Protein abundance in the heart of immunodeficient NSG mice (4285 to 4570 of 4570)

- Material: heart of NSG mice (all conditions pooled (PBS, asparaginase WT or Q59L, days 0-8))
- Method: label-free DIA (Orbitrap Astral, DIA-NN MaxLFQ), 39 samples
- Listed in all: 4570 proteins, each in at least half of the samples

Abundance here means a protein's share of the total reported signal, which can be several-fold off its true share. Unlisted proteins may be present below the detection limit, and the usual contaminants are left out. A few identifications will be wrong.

| rank | gene | description | abundance (ppm) | found in |
| --- | --- | --- | --- | --- |
| 4285 | Epm2aip1 | EPM2A-interacting protein 1 | 3.9 | 21/39 |
| 4286 | Klhl9 | Kelch-like protein 9 | 3.9 | 20/39 |
| 4287 | Pdgfrb | Platelet-derived growth factor receptor beta | 3.9 | 24/39 |
| 4288 | Taf7 | Transcription initiation factor TFIID subunit 7 | 3.9 | 23/39 |
| 4289 | Nisch | Nischarin | 3.9 | 22/39 |
| 4290 | Pcsk6 | Proprotein convertase subtilisin/kexin type 6 | 3.9 | 25/39 |
| 4291 | Dnase2 | Deoxyribonuclease-2-alpha | 3.9 | 21/39 |
| 4292 | Wwc2 | Protein WWC2 | 3.9 | 22/39 |
| 4293 | Dmac2 | Distal membrane-arm assembly complex protein 2 | 3.9 | 33/39 |
| 4294 | Vamp7 | Vesicle-associated membrane protein 7 | 3.9 | 28/39 |
| 4295 | Mast2 | Microtubule-associated serine/threonine-protein kinase 2 | 3.9 | 29/39 |
| 4296 | Thoc1 | THO complex subunit 1 | 3.9 | 22/39 |
| 4297 | Jph1 | Junctophilin-1 | 3.9 | 23/39 |
| 4298 | Mustn1 | Musculoskeletal embryonic nuclear protein 1 | 3.9 | 35/39 |
| 4299 | Rex1bd | Required for excision 1-B domain-containing protein | 3.9 | 26/39 |
| 4300 | Mthfsl | 5-formyltetrahydrofolate cyclo-ligase | 3.8 | 32/39 |
| 4301 | Elp2 | Elongator complex protein 2 | 3.8 | 24/39 |
| 4302 | Cfap36 | Cilia- and flagella-associated protein 36 | 3.8 | 29/39 |
| 4303 | Pcgf6 | Polycomb group RING finger protein 6 | 3.8 | 20/39 |
| 4304 | Ifi47 | GTP-binding protein | 3.8 | 24/39 |
| 4305 | Afmid | Kynurenine formamidase | 3.8 | 30/39 |
| 4306 | Kct2 | Keratinocyte-associated transmembrane protein 2 | 3.8 | 26/39 |
| 4307 | Rbm15 | RNA-binding protein 15 | 3.8 | 29/39 |
| 4308 | Septin5 | Septin-5 | 3.8 | 20/39 |
| 4309 | Kalrn | Kalirin | 3.8 | 22/39 |
| 4310 | Iqsec1 | IQ motif and SEC7 domain-containing protein 1 | 3.8 | 20/39 |
| 4311 | Ntmt1 | N-terminal Xaa-Pro-Lys N-methyltransferase 1 | 3.8 | 21/39 |
| 4312 | Rab27b | Ras-related protein Rab-27B | 3.8 | 21/39 |
| 4313 | Svip | Small VCP/p97-interacting protein | 3.8 | 27/39 |
| 4314 | Pex5 | Peroxisomal targeting signal 1 receptor | 3.8 | 22/39 |
| 4315 | Prkca | Protein kinase C alpha type | 3.7 | 27/39 |
| 4316 | Pigk | GPI-anchor transamidase | 3.7 | 25/39 |
| 4317 | Pgpep1 | Pyroglutamyl-peptidase 1 | 3.7 | 22/39 |
| 4318 | Tbl1xr1 | F-box-like/WD repeat-containing protein TBL1XR1 | 3.7 | 25/39 |
| 4319 | Nrm | Nurim | 3.7 | 25/39 |
| 4320 | Pml | Protein PML | 3.7 | 20/39 |
| 4321 | Khk | Ketohexokinase | 3.7 | 22/39 |
| 4322 | Tor1b | Torsin-1B | 3.7 | 25/39 |
| 4323 | Snx16 | Sorting nexin-16 | 3.7 | 20/39 |
| 4324 | Zfp36l1 | mRNA decay activator protein ZFP36L1 | 3.7 | 20/39 |
| 4325 | Ptprk | Receptor-type tyrosine-protein phosphatase kappa | 3.7 | 21/39 |
| 4326 | Max | Protein max | 3.7 | 20/39 |
| 4327 | Lemd3 | Inner nuclear membrane protein Man1 | 3.7 | 21/39 |
| 4328 | Tanc1 | Protein TANC1 | 3.7 | 26/39 |
| 4329 | Nxf1 | Nuclear RNA export factor 1 | 3.6 | 25/39 |
| 4330 | Mcf2l | Guanine nucleotide exchange factor DBS | 3.6 | 23/39 |
| 4331 | Ppil4 | Peptidyl-prolyl cis-trans isomerase-like 4 | 3.6 | 28/39 |
| 4332 | Mrpl33 | Large ribosomal subunit protein bL33m | 3.6 | 25/39 |
| 4333 | Cdkn2c | Cyclin-dependent kinase 4 inhibitor C | 3.6 | 27/39 |
| 4334 | Zc2hc1a | Zinc finger C2HC domain-containing protein 1A | 3.6 | 25/39 |
| 4335 | Dvl2 | Segment polarity protein dishevelled homolog DVL-2 | 3.6 | 25/39 |
| 4336 | Map2 | Microtubule-associated protein 2 | 3.6 | 23/39 |
| 4337 | Mast4 | Microtubule-associated serine/threonine-protein kinase 4 | 3.6 | 23/39 |
| 4338 | Ago3 | Protein argonaute-3 | 3.6 | 22/39 |
| 4339 | Ube2f | NEDD8-conjugating enzyme UBE2F | 3.6 | 26/39 |
| 4340 | Ciao1 | Probable cytosolic iron-sulfur protein assembly protein CIAO1 | 3.6 | 25/39 |
| 4341 | Inpp5k | Inositol polyphosphate 5-phosphatase K | 3.6 | 20/39 |
| 4342 | Mtfmt | Methionyl-tRNA formyltransferase, mitochondrial | 3.6 | 29/39 |
| 4343 | Atat1 | Alpha-tubulin N-acetyltransferase 1 | 3.6 | 24/39 |
| 4344 | Lysmd1 | LysM and putative peptidoglycan-binding domain-containing protein 1 | 3.6 | 28/39 |
| 4345 | She | SH2 domain-containing adapter protein E | 3.6 | 22/39 |
| 4346 | Cdkn2aip | CDKN2A-interacting protein | 3.6 | 24/39 |
| 4347 | Arf2 | ADP-ribosylation factor 2 | 3.6 | 28/39 |
| 4348 | Scaf11 | SR-related CTD-associated factor 11 | 3.6 | 22/39 |
| 4349 | Cetn3 | Centrin-3 | 3.6 | 21/39 |
| 4350 | Cdc40 | Pre-mRNA-processing factor 17 | 3.5 | 24/39 |
| 4351 | Dmwd | Dystrophia myotonica WD repeat-containing protein | 3.5 | 20/39 |
| 4352 | Ptpn12 | Tyrosine-protein phosphatase non-receptor type 12 | 3.5 | 24/39 |
| 4353 | Slc35b2 | Adenosine 3'-phospho 5'-phosphosulfate transporter 1 | 3.5 | 23/39 |
| 4354 | Atn1 | Atrophin-1 | 3.5 | 22/39 |
| 4355 | Ppp3cb | Serine/threonine-protein phosphatase 2B catalytic subunit beta isoform | 3.5 | 23/39 |
| 4356 | Ndnf | Protein NDNF | 3.5 | 29/39 |
| 4357 | Thoc3 | THO complex subunit 3 | 3.5 | 24/39 |
| 4358 | Znfx1 | NFX1-type zinc finger-containing protein 1 | 3.5 | 22/39 |
| 4359 | Vps35l | VPS35 endosomal protein-sorting factor-like | 3.5 | 23/39 |
| 4360 | Ppp4c | Serine/threonine-protein phosphatase 4 catalytic subunit | 3.5 | 22/39 |
| 4361 | Fez2 | Fasciculation and elongation protein zeta-2 | 3.5 | 24/39 |
| 4362 | Parp3 | Protein mono-ADP-ribosyltransferase PARP3 | 3.5 | 22/39 |
| 4363 | Fastkd2 | FAST kinase domain-containing protein 2, mitochondrial | 3.5 | 24/39 |
| 4364 | Adcy6 | Adenylate cyclase type 6 | 3.5 | 22/39 |
| 4365 | Smtnl2 | Smoothelin-like protein 2 | 3.5 | 27/39 |
| 4366 | Nf2 | Merlin | 3.5 | 21/39 |
| 4367 | Slc14a1 | Urea transporter 1 | 3.5 | 20/39 |
| 4368 | Nup50 | Nuclear pore complex protein Nup50 | 3.5 | 24/39 |
| 4369 | Serpina3c | Serine protease inhibitor A3C | 3.4 | 20/39 |
| 4370 | Parg | Poly(ADP-ribose) glycohydrolase | 3.4 | 25/39 |
| 4371 | Fibp | Acidic fibroblast growth factor intracellular-binding protein | 3.4 | 22/39 |
| 4372 | Leo1 | RNA polymerase-associated protein LEO1 | 3.4 | 25/39 |
| 4373 | Rcor1 | REST corepressor 1 | 3.4 | 20/39 |
| 4374 | Hacd2 | Very-long-chain (3R)-3-hydroxyacyl-CoA dehydratase 2 | 3.4 | 20/39 |
| 4375 | Acot1 | Acyl-coenzyme A thioesterase 1 | 3.4 | 23/39 |
| 4376 | Pcmtd2 | Protein-L-isoaspartate O-methyltransferase domain-containing protein 2 | 3.4 | 20/39 |
| 4377 | Toe1 | Target of EGR1 protein 1 | 3.4 | 25/39 |
| 4378 | Nup133 | Nuclear pore complex protein Nup133 | 3.4 | 21/39 |
| 4379 | Dnajb12 | DnaJ homolog subfamily B member 12 | 3.4 | 21/39 |
| 4380 | Ttl | Tubulin--tyrosine ligase | 3.3 | 24/39 |
| 4381 | Aaas | Aladin | 3.3 | 26/39 |
| 4382 | Cln5 | Bis(monoacylglycero)phosphate synthase CLN5 | 3.3 | 20/39 |
| 4383 | Prkacb | cAMP-dependent protein kinase catalytic subunit beta | 3.3 | 20/39 |
| 4384 | Snx17 | Sorting nexin-17 | 3.3 | 23/39 |
| 4385 | Nifk | MKI67 FHA domain-interacting nucleolar phosphoprotein | 3.3 | 21/39 |
| 4386 | Olfml3 | Olfactomedin-like protein 3 | 3.3 | 22/39 |
| 4387 | Fcer1g | High affinity immunoglobulin epsilon receptor subunit gamma | 3.3 | 22/39 |
| 4388 | Gpalpp1 | GPALPP motifs-containing protein 1 | 3.3 | 20/39 |
| 4389 | Styxl2 | Serine/threonine/tyrosine-interacting-like protein 2 | 3.3 | 25/39 |
| 4390 | Slc25a16 | Solute carrier family 25 member 16 | 3.3 | 23/39 |
| 4391 | Arfgap3 | ADP-ribosylation factor GTPase-activating protein 3 | 3.3 | 20/39 |
| 4392 | Rnf40 | E3 ubiquitin-protein ligase BRE1B | 3.2 | 22/39 |
| 4393 | Exosc8 | Exosome complex component RRP43 | 3.2 | 20/39 |
| 4394 | Kiaa1671 | Uncharacterized protein KIAA1671 | 3.2 | 25/39 |
| 4395 | Atrx | Transcriptional regulator ATRX | 3.2 | 21/39 |
| 4396 | Dock6 | Dedicator of cytokinesis protein 6 | 3.2 | 24/39 |
| 4397 | Tor1aip2 | Torsin-1A-interacting protein 2 | 3.2 | 20/39 |
| 4398 | Gvin1 | Interferon-induced very large GTPase 1 | 3.2 | 20/39 |
| 4399 | Ccdc186 | Coiled-coil domain-containing protein 186 | 3.2 | 26/39 |
| 4400 | Naa35 | N-alpha-acetyltransferase 35, NatC auxiliary subunit | 3.2 | 21/39 |
| 4401 | Pik3c3 | Phosphatidylinositol 3-kinase catalytic subunit type 3 | 3.2 | 24/39 |
| 4402 | Ralgapa1 | Ral GTPase-activating protein subunit alpha-1 | 3.2 | 24/39 |
| 4403 | Urm1 | Ubiquitin-related modifier 1 | 3.2 | 20/39 |
| 4404 | Ppp1r13b | Apoptosis-stimulating of p53 protein 1 | 3.2 | 23/39 |
| 4405 | Lyar | Cell growth-regulating nucleolar protein | 3.1 | 25/39 |
| 4406 | Gga3 | ADP-ribosylation factor-binding protein GGA3 | 3.1 | 23/39 |
| 4407 | Stk11 | Serine/threonine-protein kinase STK11 | 3.1 | 23/39 |
| 4408 | Rnf25 | E3 ubiquitin-protein ligase RNF25 | 3.1 | 21/39 |
| 4409 | Slc4a1ap | Solute carrier family 4 (anion exchanger), member 1, adaptor protein | 3.1 | 20/39 |
| 4410 | Kdm3b | Lysine-specific demethylase 3B | 3.1 | 20/39 |
| 4411 | Proc | Vitamin K-dependent protein C | 3.1 | 26/39 |
| 4412 | Rab1b | Ras-related protein Rab-1B | 3.1 | 27/39 |
| 4413 | Arhgap25 | Rho GTPase-activating protein 25 | 3.1 | 20/39 |
| 4414 | Igf2bp2 | Insulin-like growth factor 2 mRNA-binding protein 2 | 3.1 | 20/39 |
| 4415 | Spryd7 | SPRY domain-containing protein 7 | 3 | 20/39 |
| 4416 | Ilkap | Integrin-linked kinase-associated serine/threonine phosphatase 2C | 3 | 24/39 |
| 4417 | Scaf1 | Splicing factor, arginine/serine-rich 19 | 3 | 21/39 |
| 4418 | Man2a2 | Alpha-mannosidase 2x | 3 | 21/39 |
| 4419 | Gbf1 | Golgi-specific brefeldin A-resistance guanine nucleotide exchange factor 1 | 3 | 20/39 |
| 4420 | Enpp6 | Glycerophosphocholine cholinephosphodiesterase ENPP6 | 3 | 21/39 |
| 4421 | Stat6 | Signal transducer and transcription activator 6 | 3 | 21/39 |
| 4422 | Plcd3 | 1-phosphatidylinositol 4,5-bisphosphate phosphodiesterase delta-3 | 3 | 28/39 |
| 4423 | Itprid2 | Protein ITPRID2 | 3 | 22/39 |
| 4424 | Cmtm6 | CKLF-like MARVEL transmembrane domain-containing protein 6 | 3 | 25/39 |
| 4425 | Selenot | Thioredoxin reductase-like selenoprotein T | 3 | 26/39 |
| 4426 | Smap1 | Stromal membrane-associated protein 1 | 3 | 21/39 |
| 4427 | Pla2g7 | Platelet-activating factor acetylhydrolase | 3 | 25/39 |
| 4428 | Celsr3 | Cadherin EGF LAG seven-pass G-type receptor 3 | 2.9 | 22/39 |
| 4429 | Gatad2a | Transcriptional repressor p66 alpha | 2.9 | 27/39 |
| 4430 | Cstf3 | Cleavage stimulation factor subunit 3 | 2.9 | 24/39 |
| 4431 | Trappc10 | Trafficking protein particle complex subunit 10 | 2.9 | 20/39 |
| 4432 | Pde4d | 3',5'-cyclic-AMP phosphodiesterase 4D | 2.9 | 20/39 |
| 4433 | Ppp6r2 | Serine/threonine-protein phosphatase 6 regulatory subunit 2 | 2.9 | 22/39 |
| 4434 | Trmt61a | tRNA (adenine(58)-N(1))-methyltransferase catalytic subunit TRMT61A | 2.9 | 26/39 |
| 4435 | Ndrg4 | Protein NDRG4 | 2.9 | 21/39 |
| 4436 | Dab2ip | Disabled homolog 2-interacting protein | 2.9 | 21/39 |
| 4437 | Aldh1a2 | Retinal dehydrogenase 2 | 2.9 | 21/39 |
| 4438 | Ptpn6 | Tyrosine-protein phosphatase non-receptor type 6 | 2.9 | 22/39 |
| 4439 | Wdr5 | WD repeat-containing protein 5 | 2.9 | 22/39 |
| 4440 | Col4a5 |  | 2.9 | 20/39 |
| 4441 | Mettl3 | N(6)-adenosine-methyltransferase catalytic subunit METTL3 | 2.9 | 25/39 |
| 4442 | Git2 | ARF GTPase-activating protein GIT2 | 2.9 | 21/39 |
| 4443 | Fbxo4 | F-box only protein 4 | 2.9 | 23/39 |
| 4444 | Mapda | N6-Methyl-AMP deaminase | 2.9 | 22/39 |
| 4445 | Ralgapa2 | Ral GTPase-activating protein subunit alpha-2 | 2.9 | 21/39 |
| 4446 | Ythdc2 | 3'-5' RNA helicase YTHDC2 | 2.9 | 21/39 |
| 4447 | Stx16 | Syntaxin-16 | 2.9 | 25/39 |
| 4448 | Ahdc1 | Transcription factor Gibbin | 2.9 | 23/39 |
| 4449 | Neo1 | Neogenin | 2.9 | 22/39 |
| 4450 | Gorasp2 | Golgi reassembly-stacking protein 2 | 2.8 | 24/39 |
| 4451 | Rab32 | Ras-related protein Rab-32 | 2.8 | 20/39 |
| 4452 | Cpm | Carboxypeptidase M | 2.8 | 27/39 |
| 4453 | Gpsm3 | G-protein-signaling modulator 3 | 2.8 | 23/39 |
| 4454 | Ralb | Ras-related protein Ral-B | 2.8 | 24/39 |
| 4455 | Tor1a | Torsin-1A | 2.8 | 21/39 |
| 4456 | Dock7 | Dedicator of cytokinesis protein 7 | 2.8 | 21/39 |
| 4457 | Tdrp | Testis development-related protein | 2.8 | 23/39 |
| 4458 | Tarbp2 | RISC-loading complex subunit TARBP2 | 2.8 | 22/39 |
| 4459 | Tbl1x | F-box-like/WD repeat-containing protein TBL1X | 2.7 | 22/39 |
| 4460 | Agap3 | Arf-GAP with GTPase, ANK repeat and PH domain-containing protein 3 | 2.7 | 20/39 |
| 4461 | Lrsam1 | E3 ubiquitin-protein ligase LRSAM1 | 2.7 | 20/39 |
| 4462 | Dock4 | Dedicator of cytokinesis protein 4 | 2.7 | 22/39 |
| 4463 | Naaa | N-acylethanolamine-hydrolyzing acid amidase | 2.7 | 20/39 |
| 4464 | Exosc4 | Exosome complex component RRP41 | 2.7 | 25/39 |
| 4465 | Phax | Phosphorylated adapter RNA export protein | 2.7 | 26/39 |
| 4466 | Grb10 | Growth factor receptor-bound protein 10 | 2.7 | 27/39 |
| 4467 | Pfdn4 | Prefoldin subunit 4 | 2.7 | 23/39 |
| 4468 | Nfix | Nuclear factor 1 X-type | 2.7 | 20/39 |
| 4469 | Nop2 | 28S rRNA (cytosine-C(5))-methyltransferase | 2.7 | 22/39 |
| 4470 | Eif4ebp2 | Eukaryotic translation initiation factor 4E-binding protein 2 | 2.7 | 22/39 |
| 4471 | Adamtsl4 | ADAMTS-like protein 4 | 2.6 | 24/39 |
| 4472 | Tek | Angiopoietin-1 receptor | 2.6 | 22/39 |
| 4473 | Ahsa2 | Activator of 90 kDa heat shock protein ATPase homolog 2 | 2.6 | 24/39 |
| 4474 | Sipa1l2 | Signal-induced proliferation-associated 1-like protein 2 | 2.6 | 25/39 |
| 4475 | Nadsyn1 | Glutamine-dependent NAD(+) synthetase | 2.6 | 22/39 |
| 4476 | Ythdf2 | YTH domain-containing family protein 2 | 2.6 | 29/39 |
| 4477 | Xrcc4 | DNA repair protein XRCC4 | 2.6 | 21/39 |
| 4478 | Pip5k1a | Phosphatidylinositol 4-phosphate 5-kinase type-1 alpha | 2.6 | 22/39 |
| 4479 | Fbxw11 | F-box/WD repeat-containing protein 11 | 2.6 | 21/39 |
| 4480 | Thap4 | Peroxynitrite isomerase THAP4 | 2.6 | 22/39 |
| 4481 | Epb41l1 | Band 4.1-like protein 1 | 2.6 | 21/39 |
| 4482 | Znf830 | Zinc finger protein 830 | 2.6 | 20/39 |
| 4483 | Ptprf | Receptor-type tyrosine-protein phosphatase F | 2.6 | 24/39 |
| 4484 | Adcy9 | Adenylate cyclase type 9 | 2.6 | 21/39 |
| 4485 | Cnot7 | CCR4-NOT transcription complex subunit 7 | 2.5 | 24/39 |
| 4486 | Azi2 | 5-azacytidine-induced protein 2 | 2.5 | 22/39 |
| 4487 | Prkd2 | Serine/threonine-protein kinase D2 | 2.5 | 24/39 |
| 4488 | Efhd1 | EF-hand domain-containing protein D1 | 2.5 | 23/39 |
| 4489 | Ppp2r3a | 3222402P14Rik protein | 2.5 | 20/39 |
| 4490 | Rab8a | Ras-related protein Rab-8A | 2.5 | 27/39 |
| 4491 | Mtrr | Methionine synthase reductase | 2.5 | 23/39 |
| 4492 | Plxna1 | Plexin-A1 | 2.5 | 21/39 |
| 4493 | Pgghg | Protein-glucosylgalactosylhydroxylysine glucosidase | 2.5 | 20/39 |
| 4494 | Dido1 | Death-inducer obliterator 1 | 2.5 | 24/39 |
| 4495 | Ddx28 | Probable ATP-dependent RNA helicase DDX28 | 2.4 | 26/39 |
| 4496 | Tshz1 | Teashirt homolog 1 | 2.4 | 21/39 |
| 4497 | Fto | Alpha-ketoglutarate-dependent dioxygenase FTO | 2.4 | 22/39 |
| 4498 | Tnik | Traf2 and NCK-interacting protein kinase | 2.4 | 24/39 |
| 4499 | Grwd1 | Glutamate-rich WD repeat-containing protein 1 | 2.4 | 20/39 |
| 4500 | Hdac7 | Histone deacetylase 7 | 2.4 | 23/39 |
| 4501 | Wiz | Protein Wiz | 2.4 | 21/39 |
| 4502 | Plekha1 | Pleckstrin homology domain-containing family A member 1 | 2.4 | 21/39 |
| 4503 | Rprd2 | Regulation of nuclear pre-mRNA domain-containing protein 2 | 2.4 | 22/39 |
| 4504 | Casz1 | Zinc finger protein castor homolog 1 | 2.4 | 22/39 |
| 4505 | Ccm2 | Cerebral cavernous malformations protein 2 homolog | 2.3 | 21/39 |
| 4506 | Kti12 | Protein KTI12 homolog | 2.3 | 22/39 |
| 4507 | Cd99l2 | CD99 antigen-like protein 2 | 2.3 | 21/39 |
| 4508 | Magi1 | Membrane-associated guanylate kinase, WW and PDZ domain-containing protein 1 | 2.3 | 20/39 |
| 4509 | Ncor2 | Nuclear receptor corepressor 2 | 2.3 | 20/39 |
| 4510 | Adam9 | Disintegrin and metalloproteinase domain-containing protein 9 | 2.3 | 22/39 |
| 4511 | Ldlrap1 | Low density lipoprotein receptor adapter protein 1 | 2.3 | 24/39 |
| 4512 | Dph5 | Diphthine methyl ester synthase | 2.3 | 21/39 |
| 4513 | Ltv1 | Protein LTV1 homolog | 2.3 | 20/39 |
| 4514 | Znf598 | E3 ubiquitin-protein ligase ZNF598 | 2.2 | 24/39 |
| 4515 | Fads3 | Fatty acid desaturase 3 | 2.2 | 21/39 |
| 4516 | Ptprb | Receptor-type tyrosine-protein phosphatase beta | 2.2 | 23/39 |
| 4517 | Msto1 | Protein misato homolog 1 | 2.2 | 21/39 |
| 4518 | Fbxo30 | F-box only protein 30 | 2.2 | 22/39 |
| 4519 | Ubxn4 | UBX domain-containing protein 4 | 2.2 | 21/39 |
| 4520 | Unk | RING finger protein unkempt homolog | 2.2 | 20/39 |
| 4521 | Mier1 | Mesoderm induction early response protein 1 | 2.2 | 21/39 |
| 4522 | Robo4 | Roundabout homolog 4 | 2.2 | 25/39 |
| 4523 | Focad | Focadhesin | 2.2 | 20/39 |
| 4524 | Pop1 | Processing of 1, ribonuclease P/MRP family, (S. cerevisiae) | 2.2 | 20/39 |
| 4525 | Rnf113a2 | Ring finger protein 113A2 | 2.1 | 24/39 |
| 4526 | Ankrd13a | Ankyrin repeat domain-containing protein 13A | 2.1 | 21/39 |
| 4527 | Wwp2 | NEDD4-like E3 ubiquitin-protein ligase WWP2 | 2.1 | 20/39 |
| 4528 | Lpin1 | Phosphatidate phosphatase LPIN1 | 2.1 | 20/39 |
| 4529 | Recql | ATP-dependent DNA helicase Q1 | 2 | 23/39 |
| 4530 | Cops7b | COP9 signalosome complex subunit 7b | 2 | 23/39 |
| 4531 | Habp4 | Intracellular hyaluronan-binding protein 4 | 2 | 25/39 |
| 4532 | Tmco1 | Calcium load-activated calcium channel | 2 | 20/39 |
| 4533 | Iftap | Intraflagellar transport-associated protein | 2 | 22/39 |
| 4534 | Atp2c1 | Calcium-transporting ATPase type 2C member 1 | 2 | 21/39 |
| 4535 | Plxna4 | Plexin-A4 | 1.9 | 21/39 |
| 4536 | Ube4a | Ubiquitin conjugation factor E4 A | 1.9 | 20/39 |
| 4537 | Rab31 | Ras-related protein Rab-31 | 1.9 | 20/39 |
| 4538 | Fbxo7 | F-box only protein 7 | 1.9 | 20/39 |
| 4539 | Dhrsx | Polyprenol dehydrogenase | 1.8 | 24/39 |
| 4540 | Ebna1bp2 | Probable rRNA-processing protein EBP2 | 1.8 | 20/39 |
| 4541 | Bloc1s6 | Biogenesis of lysosome-related organelles complex 1 subunit 6 | 1.8 | 23/39 |
| 4542 | Pdp2 | [Pyruvate dehydrogenase [acetyl-transferring]]-phosphatase 2, mitochondrial | 1.8 | 20/39 |
| 4543 | Srek1 | Splicing regulatory glutamine/lysine-rich protein 1 | 1.8 | 20/39 |
| 4544 | Slc4a7 | Sodium bicarbonate cotransporter 3 | 1.8 | 20/39 |
| 4545 | Map4k4 | Mitogen-activated protein kinase kinase kinase kinase 4 | 1.8 | 20/39 |
| 4546 | Pja1 | E3 ubiquitin-protein ligase Praja-1 | 1.8 | 20/39 |
| 4547 | Phf14 | PHD finger protein 14 | 1.8 | 23/39 |
| 4548 | Ulk3 | Serine/threonine-protein kinase ULK3 | 1.7 | 21/39 |
| 4549 | Bop1 | Ribosome biogenesis protein BOP1 | 1.7 | 20/39 |
| 4550 | Mgmt | Methylated-DNA--protein-cysteine methyltransferase | 1.7 | 20/39 |
| 4551 | Taf11 | Transcription initiation factor TFIID subunit 11 | 1.7 | 20/39 |
| 4552 | Dok2 | Docking protein 2 | 1.7 | 21/39 |
| 4553 | Ebf1 | Transcription factor COE1 | 1.7 | 20/39 |
| 4554 | Ntaq1 | Protein N-terminal glutamine amidohydrolase | 1.7 | 22/39 |
| 4555 | Fam3c | Protein FAM3C | 1.7 | 22/39 |
| 4556 | Mthfr | Methylenetetrahydrofolate reductase (NADPH) | 1.7 | 24/39 |
| 4557 | Tle3 | Transducin-like enhancer protein 3 | 1.6 | 20/39 |
| 4558 | Tia1 | Cytotoxic granule associated RNA binding protein TIA1 | 1.6 | 24/39 |
| 4559 | Gla | Alpha-galactosidase A | 1.6 | 20/39 |
| 4560 | Babam2 | BRISC and BRCA1-A complex member 2 | 1.6 | 21/39 |
| 4561 | Pick1 | PRKCA-binding protein | 1.6 | 24/39 |
| 4562 | Exosc6 | Exosome complex component MTR3 | 1.5 | 20/39 |
| 4563 | Amotl2 | Angiomotin-like protein 2 | 1.5 | 21/39 |
| 4564 | Pxk | PX domain-containing protein kinase-like protein | 1.4 | 20/39 |
| 4565 | Polr2g | DNA-directed RNA polymerase II subunit RPB7 | 1.3 | 20/39 |
| 4566 | Sgsh | Heparan N-sulfatase | 1.3 | 20/39 |
| 4567 | Ppp2r5e | Serine/threonine-protein phosphatase 2A 56 kDa regulatory subunit epsilon isoform | 1.2 | 20/39 |
| 4568 | Tnrc6c | Trinucleotide repeat-containing gene 6C protein | 1.2 | 20/39 |
| 4569 | Ctcf | Transcriptional repressor CTCF | 1 | 21/39 |
| 4570 | Reep1 | Receptor expression-enhancing protein 1 | 0.95 | 20/39 |